Drosophila melanogaster LD26789p (Ranbp21)

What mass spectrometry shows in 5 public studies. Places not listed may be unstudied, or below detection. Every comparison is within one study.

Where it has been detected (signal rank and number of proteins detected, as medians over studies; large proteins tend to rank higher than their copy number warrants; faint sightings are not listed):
* S2R+ cells — no. 1200 of 4200 (1 study)
* testis — no. 2400 of 5700 (1 study)

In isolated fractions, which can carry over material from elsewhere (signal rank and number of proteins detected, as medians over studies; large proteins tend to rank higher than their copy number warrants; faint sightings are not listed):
* S2 cells, lipid droplets — no. 680 of 4100 (1 study)

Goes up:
* heterozygous atg2 mutation vs mtDNA mutator alone, in whole third instar Drosophila melanogaster larvae: 1.7x (n=4)

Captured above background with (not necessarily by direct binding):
* cytosolic V5-TurboID vs lacZ without TurboID, in NeutrAvidin pull-downs of biotinylated proteins from fat body of Drosophila melanogaster larvae 6 h after wing imaginal disc ablation: quantified only in cytosolic V5-TurboID (n=3)
* cytosolic V5-TurboID vs lacZ without TurboID, in NeutrAvidin pull-downs of biotinylated proteins from fat body of Drosophila melanogaster larvae 0 h after wing imaginal disc ablation: 8.2x (n=3)